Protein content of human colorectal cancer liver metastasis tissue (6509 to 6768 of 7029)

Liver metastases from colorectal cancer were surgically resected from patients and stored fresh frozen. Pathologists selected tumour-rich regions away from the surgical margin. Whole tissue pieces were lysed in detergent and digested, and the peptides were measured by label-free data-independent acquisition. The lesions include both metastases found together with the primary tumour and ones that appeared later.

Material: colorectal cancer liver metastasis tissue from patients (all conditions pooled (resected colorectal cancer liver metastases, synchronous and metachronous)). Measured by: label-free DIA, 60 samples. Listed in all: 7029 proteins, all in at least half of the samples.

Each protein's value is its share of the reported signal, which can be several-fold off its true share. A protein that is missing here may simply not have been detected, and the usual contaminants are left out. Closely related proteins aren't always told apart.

TEFM: 5.4 ppm; ZMYND11: 5.4 ppm; DCAF5: 5.4 ppm; TDRD3: 5.4 ppm; SH3PXD2A: 5.4 ppm; MTRF1: 5.4 ppm; GAL3ST4: 5.4 ppm; DHX32: 5.4 ppm; ARL5B: 5.4 ppm; ACAN: 5.4 ppm; CARD9: 5.4 ppm; TUBA8: 5.4 ppm; GALNT10: 5.4 ppm; KCTD5: 5.3 ppm; TMED8: 5.3 ppm; CNOT8: 5.3 ppm; GABARAP: 5.3 ppm; IGF2BP3: 5.3 ppm; CAAP1: 5.3 ppm; RNF121: 5.3 ppm; MAP3K5: 5.3 ppm; NOTCH3/NOTCH1: 5.3 ppm; PNPLA2: 5.3 ppm; ZNF610: 5.3 ppm; ARID2: 5.3 ppm; SLC26A2: 5.3 ppm; KIF1C: 5.3 ppm; YOD1: 5.3 ppm; HPS3: 5.3 ppm; OLFML2B: 5.3 ppm.
GFOD1: 5.3 ppm; PLEKHA7: 5.3 ppm; HYCC1: 5.2 ppm; RALGAPA1: 5.2 ppm; SDS: 5.2 ppm; MNAT1: 5.2 ppm; KIF11: 5.2 ppm; PRCC: 5.2 ppm; MAU2: 5.2 ppm; RFK: 5.2 ppm; ZFYVE26: 5.2 ppm; FAS: 5.2 ppm; GPN1: 5.2 ppm; TMEM19: 5.2 ppm; RCOR3: 5.2 ppm; ST7/ST7L: 5.2 ppm; ST3GAL4: 5.2 ppm; SLC29A3: 5.2 ppm; CNTRL: 5.2 ppm; ITM2C: 5.1 ppm; CDKN1B: 5.1 ppm; CPXM2: 5.1 ppm; GET1: 5.1 ppm; TNRC6B: 5.1 ppm; ABRACL: 5.1 ppm; POLA1: 5.1 ppm; ICA1L/ICA1: 5.1 ppm; TRANK1: 5.1 ppm; C4orf33: 5.1 ppm; MED17: 5.1 ppm.
NUDT15: 5 ppm; SLC38A1: 5 ppm; DTNB/DTNA: 5 ppm; LOX: 5 ppm; RASA3: 5 ppm; RXRA: 5 ppm; BRD8: 5 ppm; ZDHHC3: 5 ppm; LECT2: 5 ppm; PHLDB2: 5 ppm; WBP4: 5 ppm; PDGFD: 5 ppm; GZMA: 5 ppm; BIN3: 4.9 ppm; ACTR3B: 4.9 ppm; TAF6L: 4.9 ppm; TTC39C: 4.9 ppm; ART4: 4.9 ppm; H2AC25/H2AC6/H2AC4: 4.9 ppm; ZNF768: 4.9 ppm; RBMX2: 4.9 ppm; COBL: 4.9 ppm; RILPL1: 4.9 ppm; LMBRD1: 4.9 ppm; PPP1R3G: 4.9 ppm; POLR2M: 4.9 ppm; TP53BP2: 4.9 ppm; FAM3A: 4.9 ppm; PNPLA4: 4.9 ppm; PI4K2B: 4.9 ppm.
SZRD1: 4.9 ppm; LTB4R: 4.9 ppm; MAGI1: 4.8 ppm; NDUFA4L2: 4.8 ppm; C15orf40: 4.8 ppm; WDR41: 4.8 ppm; ENTPD2: 4.8 ppm; FAM76B: 4.8 ppm; PMM1: 4.8 ppm; DOHH: 4.8 ppm; TFR2: 4.8 ppm; LILRB5: 4.8 ppm; ATP13A3: 4.8 ppm; PYHIN1: 4.8 ppm; DCUN1D4: 4.8 ppm; UBTD2: 4.8 ppm; TPX2: 4.8 ppm; ZSWIM8: 4.8 ppm; TYSND1: 4.8 ppm; RIOK1: 4.8 ppm; TBCK: 4.8 ppm; DNLZ: 4.8 ppm; NEMP1: 4.8 ppm; JAM3: 4.8 ppm; MBNL2: 4.8 ppm; KBTBD2: 4.8 ppm; TPCN1: 4.7 ppm; CPEB2/CPEB3/CPEB4: 4.7 ppm; MAP3K7: 4.7 ppm; CCDC186: 4.7 ppm.
CYTH4: 4.7 ppm; NRIP2: 4.7 ppm; POLE: 4.7 ppm; KIRREL1: 4.7 ppm; UHRF1: 4.7 ppm; LYSMD1/LYSMD2: 4.7 ppm; TSKU: 4.7 ppm; PUS7L: 4.7 ppm; NFXL1: 4.7 ppm; ERCC4: 4.7 ppm; PDCD2: 4.7 ppm; METRNL: 4.7 ppm; HSPA12B: 4.7 ppm; CDK18: 4.7 ppm; GBA2: 4.7 ppm; CUSTOS: 4.7 ppm; KTI12: 4.7 ppm; F8A1: 4.7 ppm; GCNT1: 4.7 ppm; RBM15B: 4.7 ppm; LENG8: 4.7 ppm; DHRS13: 4.7 ppm; ANKRD10: 4.6 ppm; UTP23: 4.6 ppm; MISP3: 4.6 ppm; IMMP2L: 4.6 ppm; LDB1: 4.6 ppm; SEL1L3: 4.6 ppm; STK17B: 4.6 ppm; PLAU: 4.6 ppm.
RAPGEF2: 4.6 ppm; PHF23: 4.6 ppm; B3GLCT: 4.6 ppm; PPP1R11: 4.6 ppm; KIFC1: 4.5 ppm; XYLT1: 4.5 ppm; LIMS2: 4.5 ppm; SIGLEC5: 4.5 ppm; SLC26A6: 4.5 ppm; RPL37: 4.5 ppm; MRGBP: 4.5 ppm; ANO9: 4.5 ppm; LENG9: 4.5 ppm; FOXK2: 4.5 ppm; TSC22D1: 4.5 ppm; FBXO6: 4.5 ppm; MACO1: 4.5 ppm; ALAS1: 4.5 ppm; ARMC9: 4.5 ppm; EIF4ENIF1: 4.5 ppm; ERI1: 4.5 ppm; PIP5K1A: 4.5 ppm; LRATD1: 4.4 ppm; LMBRD2: 4.4 ppm; SP110: 4.4 ppm; HMGN3: 4.4 ppm; BLOC1S6: 4.4 ppm; FBXW9: 4.4 ppm; CTDSPL2: 4.4 ppm; GAB1: 4.4 ppm.
POMGNT1: 4.4 ppm; TNFAIP8L2: 4.4 ppm; GDPGP1: 4.4 ppm; DNAJC16: 4.4 ppm; RGL2: 4.4 ppm; IRS1: 4.4 ppm; MED27: 4.4 ppm; TLE1/TLE4: 4.4 ppm; CCNT1/CCNT2: 4.4 ppm; CASKIN2: 4.3 ppm; SEC14L4: 4.3 ppm; MEF2D/MEF2A/MEF2C: 4.3 ppm; MTUS1: 4.3 ppm; AP4E1: 4.3 ppm; AADAT: 4.3 ppm; CLEC16A: 4.3 ppm; HELLS: 4.3 ppm; GMPR: 4.3 ppm; GEMIN2: 4.3 ppm; ZNF800: 4.3 ppm; TECPR1: 4.3 ppm; AHR: 4.3 ppm; NF2: 4.3 ppm; SLC30A6: 4.2 ppm; DAB2IP: 4.2 ppm; ARHGEF10: 4.2 ppm; SIDT2: 4.2 ppm; MYH2/MYH1: 4.2 ppm; IRF5: 4.2 ppm; PHLDA2: 4.2 ppm.
TOR3A: 4.2 ppm; H1-1: 4.2 ppm; TBPL2/TBP: 4.2 ppm; RBSN: 4.2 ppm; CACTIN: 4.2 ppm; GMEB2: 4.2 ppm; PRIM2: 4.2 ppm; ELL: 4.2 ppm; APOC4: 4.2 ppm; MRPL33: 4.2 ppm; RAB27B: 4.2 ppm; LIMK1: 4.2 ppm; RREB1: 4.2 ppm; PACS2: 4.1 ppm; RAD9A: 4.1 ppm; UNC13A/UNC13B: 4.1 ppm; DTX2: 4.1 ppm; OGFOD1: 4.1 ppm; CPNE9/CPNE5/CPNE8: 4.1 ppm; POLR3B: 4.1 ppm; CRACD: 4.1 ppm; GPR108: 4.1 ppm; SZT2: 4.1 ppm; XXYLT1: 4.1 ppm; CD33: 4.1 ppm; LILRA6: 4.1 ppm; GOLGA1: 4.1 ppm; SHROOM1: 4.1 ppm; SUZ12: 4.1 ppm; SAMD9L: 4.1 ppm.
BCL2L15: 4.1 ppm; IKZF1: 4.1 ppm; PSD4: 4.1 ppm; EYA3: 4.1 ppm; RHBDF2: 4.1 ppm; JADE3: 4.1 ppm; FOXP4: 4.1 ppm; MLH1: 4.1 ppm; PIK3CA: 4.1 ppm; STK25: 4.1 ppm; ICAM2: 4 ppm; STX2: 4 ppm; GORAB: 4 ppm; CRTC2: 4 ppm; SH2D3A: 4 ppm; ATG2A/ATG2B: 4 ppm; RHBDD1: 4 ppm; KLHL13/KLHL9: 4 ppm; NBR1: 4 ppm; RILP: 4 ppm.